**Rattus norvegicus Phlda3, Pleckstrin homology-like domain family A member 3 [Q5PQT7]**

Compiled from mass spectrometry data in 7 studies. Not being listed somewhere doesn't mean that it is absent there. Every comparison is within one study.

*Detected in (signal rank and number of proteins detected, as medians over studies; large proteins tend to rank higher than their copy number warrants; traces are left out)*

  oligodendrocyte precursor cells; no. 2400 of 3400 (1 study)
  cardiomyocytes; no. 3300 of 5500 (1 study)
  trigeminal ganglion; no. 3100 of 4800 (1 study)
  bone marrow mesenchymal stromal cells; no. 4500 of 7300 (1 study)

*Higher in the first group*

  25 Gy irradiation vs non-irradiated control, 3 days after — heart tissue of adult male Lewis rats — 1.7x (n=3)
  25 Gy irradiation vs non-irradiated control, 7 days after — heart tissue of adult male Lewis rats — 2x (n=3)
  Tbx18 transduction vs GFP transduction — neonatal rat ventricular myocytes in culture — 1.6x (n=5)

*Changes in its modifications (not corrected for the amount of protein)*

  S117 phosphorylation (Q5PQT7): hyperosmotic stress vs untreated — differentiated rat L6 myotubes — 2.3x higher (n=3)